Homo sapiens cDNA FLJ75444, highly similar to Homo sapiens protein kinase, cAMP-dependent, regulatory, type II, alpha (PRKAR2A), mRNA (A8KAH7)

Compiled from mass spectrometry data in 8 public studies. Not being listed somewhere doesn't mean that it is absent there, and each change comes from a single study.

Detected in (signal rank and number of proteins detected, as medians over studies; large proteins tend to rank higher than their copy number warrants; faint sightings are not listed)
- coronary artery smooth muscle cells  #590 of 3600 (2 studies, 550 to 620)
- liver microtissues  #440 of 1300 (1 study)
- T24 cells  #1200 of 5700 (1 study)
- hTERT-BJ-5ta fibroblasts  #890 of 2300 (1 study)
- blood platelets  #1300 of 4100 (1 study)
- AML cells  #2800 of 5700 (1 study)

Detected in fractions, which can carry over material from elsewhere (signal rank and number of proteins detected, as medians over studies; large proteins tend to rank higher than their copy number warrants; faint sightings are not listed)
- RPE-1 cells, cell-derived extracellular matrix  #360 of 1200 (1 study)